20S proteasome alpha subunit G___(1 of 1) K02727 - 20S proteasome subunit alpha 7 (PSMA3) (POA7) in Chlamydomonas reinhardtii

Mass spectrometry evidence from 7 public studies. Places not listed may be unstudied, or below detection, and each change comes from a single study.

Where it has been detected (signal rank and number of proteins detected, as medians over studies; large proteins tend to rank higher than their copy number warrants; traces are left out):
• cultured cells	#740 of 2400 (6 studies, 470 to 920)

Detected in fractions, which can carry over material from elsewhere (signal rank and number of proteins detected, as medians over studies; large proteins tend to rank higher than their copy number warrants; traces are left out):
• cultured cells, culture medium	#200 of 690 (1 study)

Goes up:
• Chlamydomonas reinhardtii cells grown photoautotrophically in TP medium (strains CC-124, CC-125 and CC-4375 IFT46::YFP); high light for 24 h vs normal light: 1.5-fold (n=12)